**Mus musculus Angptl3 – Angiopoietin-related protein 3**

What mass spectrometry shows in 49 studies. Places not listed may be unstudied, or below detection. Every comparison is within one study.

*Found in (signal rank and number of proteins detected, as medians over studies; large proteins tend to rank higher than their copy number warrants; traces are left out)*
- urine: rank 230 of 1300 (2 studies, 61 to 390)
- blood myeloid cells: rank 800 of 6000 (1 study)
- blood serum: rank 440 of 840 (3 studies, 290 to 460)
- blood plasma: rank 470 of 900 (8 studies, middle half 330 to 550)
- calvaria: rank 3100 of 4600 (1 study)
- liver: rank 3800 of 6400 (25 studies, middle half 3000 to 4400)
- splenic red pulp macrophages: rank 4000 of 6400 (1 study)
- cultured microglia: rank 4800 of 7000 (1 study)

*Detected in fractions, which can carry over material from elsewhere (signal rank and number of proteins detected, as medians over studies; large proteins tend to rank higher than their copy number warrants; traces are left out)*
- blood serum, LDL: rank 110 of 400 (1 study)
- blood serum, depleted of abundant proteins: rank 240 of 1700 (2 studies, 190 to 300)

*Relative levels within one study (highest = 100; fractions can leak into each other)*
- liver 100, kidney 23, brain 21

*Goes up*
- Stab2 knockout vs wild type [blood plasma of mice]: 1.5-fold (n=5)
- DEN-induced tumor vs nontumor tissue of DEN-treated mice [mitochondria isolated from liver of adult C3H/HeJ mice]: 3.2-fold (n=9)
- IMT vs vehicle, both on a chow diet [liver tissue of adult male C57BL/6N mice on a chow diet]: 1.6-fold (n=3)
- hepatocyte Tsc1 knockout with RagA GTP vs wild type [livers of adult female mice after 24 h fasting]: 1.3-fold (n=4)
- proximal tubule megalin deletion vs Cre-negative control, before cardiac arrest and CPR [24 h urine collections from adult LRP2(fl/fl);apoE-Cre mice]: 32-fold (n=2)

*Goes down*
- 12 days after Trypanosoma brucei brucei infection vs before infection, in control Black mice [blood plasma of C57BL/6 (Black) mice]: 3.1-fold (n=3)
- 12 days after Trypanosoma brucei brucei infection vs before infection, in haptoglobin-knockout mice [blood plasma of haptoglobin-knockout mice]: 2.2-fold (n=3)
- anti-THSD7A IgG vs control IgG, in wild-type mice [isolated glomeruli of mice]: 2.3-fold (n=7)
- 24 h 2D culture of primary hepatocytes vs whole liver [primary hepatocytes isolated from liver of adult male C57BL/6NTac mice and 2D-cultured vs liver of adult male C57BL/6NTac mice]: quantified only in Liver (n=8)

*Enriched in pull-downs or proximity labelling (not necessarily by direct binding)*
- LysoTag (L+) lysosome IP vs control (L-) IP [lysosome immunoprecipitates from liver of adult mice]: 65-fold (n=3)

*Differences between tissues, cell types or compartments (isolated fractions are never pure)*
- kidney vs liver, ZT7 [Mus musculus nuclear extract]: quantified only in Liver ZT7 (n=3)
- kidney vs liver, ZT10 [Mus musculus nuclear extract]: quantified only in Liver ZT10 (n=3)
- liver vs brain [Mus musculus]: 4.8-fold higher (n=2)
- lung vs liver, ZT10 [Mus musculus nuclear extract]: quantified only in Liver ZT10 (n=3)